**39S ribosomal protein L37, mitochondrial (I79_001002) in Cricetulus griseus [G3GTL7]**

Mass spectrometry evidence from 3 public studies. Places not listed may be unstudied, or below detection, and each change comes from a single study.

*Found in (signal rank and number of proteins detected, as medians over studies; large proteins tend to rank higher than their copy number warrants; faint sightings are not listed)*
- CHO-K1 cells — #1400 of 5000 (2 studies, 730 to 2200)
- CHO-K1GS cells — #1400 of 4700 (1 study)
- V79 cells — #1300 of 2200 (1 study)